Rattus norvegicus Dvl3 Dishevelled segment polarity protein 3

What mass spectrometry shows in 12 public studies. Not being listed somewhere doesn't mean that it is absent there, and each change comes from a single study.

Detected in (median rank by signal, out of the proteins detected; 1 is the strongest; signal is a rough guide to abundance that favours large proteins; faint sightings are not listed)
• frontal cortex; rank 3100 of 6700 (1 study)
• heart; rank 3700 of 6700 (1 study)
• bone marrow mesenchymal stromal cells; rank 4000 of 7300 (1 study)
• INS-1E cells; rank 4900 of 10000 (1 study)
• hippocampus; rank 4500 of 8500 (2 studies, 4200 to 4900)
• primitive heart tube; rank 4700 of 7100 (1 study)

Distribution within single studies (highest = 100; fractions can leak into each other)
• fractions of INS-1E cells: cytoplasm 100, whole 31, nucleus 21, membranes 7

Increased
• 7-day myotubes vs undifferentiated myoblasts — membrane-enriched fraction of rat L6 myoblast cell line differentiated into myotubes — 1.6× (n=3)

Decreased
• thapsigargin 200 nM (24 h) vs untreated — rat INS-1E insulinoma cells — 1.4× (n=2)

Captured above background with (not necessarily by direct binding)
• TTBK2 pull-down vs GFP control — streptavidin pull-downs of biotinylated proteins from cultured rat cortical neurons expressing BioID2 fusions — quantified only in TTBK2 bait (n=3)
• Cypher-BioID2 pull-down vs BioID2 alone — streptavidin pull-downs of biotinylated proteins from neonatal rat ventricular cardiomyocytes expressing BioID2 — 3× (n=3)

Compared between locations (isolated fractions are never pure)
• cytoplasm vs total lysate — Rattus norvegicus INS-1E cells — 2.4× higher (n=3)
• membrane fraction vs total lysate — Rattus norvegicus INS-1E cells — 5.2× lower (n=3)

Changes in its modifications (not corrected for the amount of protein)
• S697 phosphorylation (D4ADV8): hyperosmotic stress vs untreated — differentiated rat L6 myotubes — 1.9× higher (n=3)
• S700 phosphorylation (D4ADV8): hyperosmotic stress vs untreated — differentiated rat L6 myotubes — 1.9× higher (n=3)